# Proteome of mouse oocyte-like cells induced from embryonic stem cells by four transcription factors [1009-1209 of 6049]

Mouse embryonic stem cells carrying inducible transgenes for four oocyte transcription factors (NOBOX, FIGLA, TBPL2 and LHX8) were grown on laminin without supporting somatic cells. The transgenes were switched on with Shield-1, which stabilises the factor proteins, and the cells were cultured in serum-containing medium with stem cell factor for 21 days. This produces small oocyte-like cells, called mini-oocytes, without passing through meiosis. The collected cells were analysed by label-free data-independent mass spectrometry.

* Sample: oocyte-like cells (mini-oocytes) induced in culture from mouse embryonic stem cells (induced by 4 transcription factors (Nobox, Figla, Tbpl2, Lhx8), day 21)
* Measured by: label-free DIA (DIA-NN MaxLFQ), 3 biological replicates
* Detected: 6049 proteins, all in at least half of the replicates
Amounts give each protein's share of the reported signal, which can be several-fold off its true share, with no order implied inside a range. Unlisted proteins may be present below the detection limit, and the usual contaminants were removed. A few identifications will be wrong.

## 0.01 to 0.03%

| Gene | Protein name |
| --- | --- |
| Acadl | Long-chain specific acyl-CoA dehydrogenase, mitochondrial |
| Aco1 | Cytoplasmic aconitate hydratase |
| Actr1b | Beta-centractin |
| Ada | Adenosine deaminase |
| Aldh16a1 | Aldehyde dehydrogenase family 16 member A1 |
| Aldoc | Fructose-bisphosphate aldolase C |
| Amacr | Alpha-methylacyl-CoA racemase |
| Ammecr1 | Nuclear protein AMMECR1 |
| Ankfy1 | Rabankyrin-5 |
| Ap1m1 | AP-1 complex subunit mu-1 |
| Arl6ip5 | PRA1 family protein 3 |
| Arpc5 | Actin-related protein 2/3 complex subunit 5 |
| Asl | Argininosuccinate lyase |
| Atad3a | ATPase family AAA domain-containing protein 3A |
| Banf1 | Barrier-to-autointegration factor |
| Cab39 | Calcium-binding protein 39 |
| Cad | Multifunctional protein CAD |
| Camlg | Guided entry of tail-anchored proteins factor CAMLG |
| Cdk5 | Cyclin-dependent kinase 5 |
| Chchd3 | MICOS complex subunit Mic19 |
| Chchd6 | MICOS complex subunit Mic25 |
| Chdh | Choline dehydrogenase, mitochondrial |
| Clasp2 | CLIP-associating protein 2 |
| Cltb | Clathrin light chain B |
| Cndp2 | Cytosolic non-specific dipeptidase |
| Cnnm4 | Metal transporter CNNM4 |
| Cnpy4 | Canopy FGF signaling regulator 4 |
| Cops8 | COP9 signalosome complex subunit 8 |
| Coq9 | Ubiquinone biosynthesis protein COQ9, mitochondrial |
| Cul2 | Cullin-2 |
| Dcps | m7GpppX diphosphatase |
| Ddhd2 | Triacylglycerol hydrolase DDHD2 |
| Ddx4 | RNA helicase |
| Ddx46 | Probable ATP-dependent RNA helicase DDX46 |
| Derpc | Decreased expression in renal and prostate cancer protein |
| Dnajc2 | DnaJ homolog subfamily C member 2 |
| Dnajc21 | DnaJ homolog subfamily C member 21 |
| Dock1 | Dedicator of cytokinesis protein 1 |
| Dpp7 | Dipeptidyl peptidase 2 |
| Dr1 | Protein Dr1 |
| Dynlrb1 | Dynein light chain roadblock-type 1 |
| Dysf | Dysferlin |
| Ehd4 | EH domain-containing protein 4 |
| Eif2a | Eukaryotic translation initiation factor 2A |
| Eif3c | Eukaryotic translation initiation factor 3 subunit C |
| Eif3e | Eukaryotic translation initiation factor 3 subunit E |
| Eif3l | Eukaryotic translation initiation factor 3 subunit L |
| Eif4g1 | Eukaryotic translation initiation factor 4 gamma 1 |
| Eif4g2 | Eukaryotic translation initiation factor 4 gamma 2 |
| Entpd2 | Ectonucleoside triphosphate diphosphohydrolase 2 |
| Eogt | EGF domain-specific O-linked N-acetylglucosamine transferase |
| Esyt1 | Extended synaptotagmin-1 |
| FAM120A | Constitutive coactivator of PPAR-gamma-like protein 1 |
| Fbxw11 | F-box/WD repeat-containing protein 11 |
| Fdft1 | Squalene synthase |
| Fkbp3 | Peptidyl-prolyl cis-trans isomerase FKBP3 |
| Fkbp5 | Peptidyl-prolyl cis-trans isomerase FKBP5 |
| Flii | Protein flightless-1 homolog |
| Flna | Filamin-A |
| Fxn | Frataxin, mitochondrial |
| Gcat | 2-amino-3-ketobutyrate coenzyme A ligase, mitochondrial |
| Gclm | Glutamate--cysteine ligase regulatory subunit |
| Glud1 | Glutamate dehydrogenase 1, mitochondrial |
| Gm27029 | Alanyl-tRNA editing protein Aarsd1 |
| Golga2 | Golgin subfamily A member 2 |
| Gopc | Golgi-associated PDZ and coiled-coil motif-containing protein |
| Gorasp2 | Golgi reassembly-stacking protein 2 |
| Gpaa1 | GPI-anchor transamidase component GPAA1 |
| Gulo | L-gulonolactone oxidase |
| Haus8 | HAUS augmin-like complex subunit 8 |
| Hectd1 | E3 ubiquitin-protein ligase |
| Hmgn5 | High mobility group nucleosome-binding domain-containing protein 5 |
| Hnrnpa3 | Heterogeneous nuclear ribonucleoprotein A3 |
| Hnrnpd | Heterogeneous nuclear ribonucleoprotein D0 |
| Hnrnph2 | Heterogeneous nuclear ribonucleoprotein H2 |
| Hnrnpul2 | Heterogeneous nuclear ribonucleoprotein U-like protein 2 |
| Hook1 | Protein Hook homolog 1 |
| Hook3 | Protein Hook homolog 3 |
| Hsd17b7 | 3-keto-steroid reductase/17-beta-hydroxysteroid dehydrogenase 7 |
| Hspa14 | Heat shock 70 kDa protein 14 |
| Idh3b | Isocitrate dehydrogenase [NAD] subunit, mitochondrial |
| Igf2r | Cation-independent mannose-6-phosphate receptor |
| Ipo8 | Importin-8 |
| Itga6 | Integrin alpha-6 |
| Kif13b | Kinesin family member 13B |
| Kif2a | Kinesin-like protein KIF2A |
| Klhl9 | Kelch-like protein 9 |
| Krt19 | Keratin, type I cytoskeletal 19 |
| Krt7 | Keratin, type II cytoskeletal 7 |
| Lap3 | Cytosol aminopeptidase |
| Lgalsl2 | Galectin-like protein 2 |
| Lrrfip2 | Leucine-rich repeat flightless-interacting protein 2 |
| Lzic | Protein LZIC |
| Macrod1 | ADP-ribose glycohydrolase MACROD1 |
| Man2b1 | Lysosomal alpha-mannosidase |
| Mapk8 | Mitogen-activated protein kinase 8 |
| Mcm6 | DNA replication licensing factor MCM6 |
| Mdc1 | Mediator of DNA damage checkpoint protein 1 |
| Med15 | Mediator of RNA polymerase II transcription subunit 15 |
| Mgmt | Methylated-DNA--protein-cysteine methyltransferase |
| Mia2 | MIA SH3 domain ER export factor 2 |
| Mms19 | MMS19 nucleotide excision repair protein homolog |
| Mpc2 | Mitochondrial pyruvate carrier 2 |
| Mrpl12 | Large ribosomal subunit protein bL12m |
| Mtco2 | Cytochrome c oxidase subunit 2 |
| Mtmr9 | Myotubularin-related protein 9 |
| Myzap | Myocardial zonula adherens protein |
| Naa16 | N-alpha-acetyltransferase 16, NatA auxiliary subunit |
| Naalad2 | N-acetylated-alpha-linked acidic dipeptidase 2 |
| Nagk | N-acetyl-D-glucosamine kinase |
| Napa | Alpha-soluble NSF attachment protein |
| Naprt | Nicotinate phosphoribosyltransferase |
| Natd1 | Protein NATD1 |
| Nckap1 | Nck-associated protein 1 |
| Ndc1 | Nucleoporin NDC1 |
| Ndufa5 | NADH dehydrogenase [ubiquinone] 1 alpha subcomplex subunit 5 |
| Nfs1 | Cysteine desulfurase |
| Nlrp4c | NACHT, LRR and PYD domains-containing protein 4C |
| Nrbp1 | Nuclear receptor-binding protein |
| Nub1 | NEDD8 ultimate buster 1 |
| Nup107 | Nuclear pore complex protein Nup107 |
| Oat | Ornithine aminotransferase, mitochondrial |
| Ola1 | Obg-like ATPase 1 |
| Osbpl10 | Oxysterol-binding protein-related protein 10 |
| Pacs1 | Phosphofurin acidic cluster sorting protein 1 |
| Paip1 | Polyadenylate-binding protein-interacting protein 1 |
| Pbdc1 | Protein PBDC1 |
| Pcmt1 | Protein-L-isoaspartate(D-aspartate) O-methyltransferase |
| Pdhb | Pyruvate dehydrogenase E1 component subunit beta, mitochondrial |
| Pdhx | Pyruvate dehydrogenase protein X component, mitochondrial |
| Pik3c2a | Phosphatidylinositol 4-phosphate 3-kinase C2 domain-containing subunit alpha |
| Pik3cd | Phosphatidylinositol 4,5-bisphosphate 3-kinase catalytic subunit delta isoform |
| Pisd | Phosphatidylserine decarboxylase proenzyme, mitochondrial |
| Pmpca | Mitochondrial-processing peptidase subunit alpha |
| Por | NADPH--cytochrome P450 reductase |
| Ppil1 | Peptidyl-prolyl cis-trans isomerase-like 1 |
| Ppp1cc | Serine/threonine-protein phosphatase PP1-gamma catalytic subunit |
| Ppp6r3 | Serine/threonine-protein phosphatase 6 regulatory subunit 3 |
| Psmd9 | 26S proteasome non-ATPase regulatory subunit 9 |
| Psme1 | Proteasome activator complex subunit 1 |
| Ptpn11 | Tyrosine-protein phosphatase non-receptor type 11 |
| Ptpn23 | Tyrosine-protein phosphatase non-receptor type 23 |
| Ptprf | Receptor-type tyrosine-protein phosphatase F |
| Rab32 | Ras-related protein Rab-32 |
| Rab3gap1 | Rab3 GTPase-activating protein catalytic subunit |
| Rab5a | Ras-related protein Rab-5A |
| Rabep1 | Rab GTPase-binding effector protein 1 |
| Ranbp1 | Ran-specific GTPase-activating protein |
| Rbbp4 | Histone-binding protein RBBP4 |
| Rfc2 | Replication factor C subunit 2 |
| Rfc4 | Replication factor C subunit 4 |
| Rfc5 | Replication factor C subunit 5 |
| Rpa2 | Replication protein A 32 kDa subunit |
| Rpl19 | Large ribosomal subunit protein eL19 |
| Rps11 | Small ribosomal subunit protein uS17 |
| Rps3a | Small ribosomal subunit protein eS1 |
| Scp2 | Sterol carrier protein 2 |
| Scyl1 | N-terminal kinase-like protein |
| Sec31a | Protein transport protein Sec31A |
| Sephs1 | Selenide, water dikinase 1 |
| Sf3b2 | Splicing factor 3B subunit 2 |
| Shtn1 | Shootin-1 |
| Slc4a2 | Anion exchange protein 2 |
| Snapin | SNARE-associated protein Snapin |
| Sorbs1 | Sorbin and SH3 domain-containing protein 1 |
| Spats2 | Spermatogenesis-associated serine-rich protein 2 |
| Sptan1 | Spectrin alpha chain, non-erythrocytic 1 |
| Ssbp1 | Single-stranded DNA-binding protein |
| Stam2 | Signal transducing adapter molecule 2 |
| Stip1 | Stress-induced-phosphoprotein 1 |
| Stmn1 | Stathmin |
| Stt3a | Dolichyl-diphosphooligosaccharide--protein glycosyltransferase subunit STT3A |
| Stt3b | Dolichyl-diphosphooligosaccharide--protein glycosyltransferase subunit STT3B |
| Sumo1 | Small ubiquitin-related modifier 1 |
| Surf1 | SURF1-like protein |
| Tax1bp1 | Tax1-binding protein 1 homolog |
| Tln2 | Talin 2 |
| Tmem168 | Transmembrane protein 168 |
| Tomm40 | Mitochondrial import receptor subunit TOM40 homolog |
| Tpm1 | Tropomyosin 1, alpha |
| Trim12c | Tripartite motif-containing 12C |
| Trim27 | Zinc finger protein RFP |
| Tsfm | Elongation factor Ts, mitochondrial |
| Ttc1 | Tetratricopeptide repeat protein 1 |
| Ttc17 | Tetratricopeptide repeat protein 17 |
| Ttc5 | Tetratricopeptide repeat protein 5 |
| Ube2c | Ubiquitin-conjugating enzyme E2 C |
| Ufd1 | Ubiquitin recognition factor in ER-associated degradation protein 1 |
| Uggt1 | UDP-glucose:glycoprotein glucosyltransferase 1 |
| Ugp2 | UTP--glucose-1-phosphate uridylyltransferase |
| Vbp1 | Prefoldin subunit 3 |
| Vti1b | Vesicle transport through interaction with t-SNAREs homolog 1B |
| Wdr1 | WD repeat-containing protein 1 |
| Wdr26 | WD repeat-containing protein 26 |
| Wipf2 | WAS/WASL-interacting protein family member 2 |
| Wnk2 | Serine/threonine-protein kinase WNK2 |
| Xpo7 | Exportin-7 |
| Yipf4 | Protein YIPF4 |
| Yme1l1 | ATP-dependent zinc metalloprotease YME1L1 |
| Zbtb8os | Protein archease |
| Zpr1 | Zinc finger protein ZPR1 |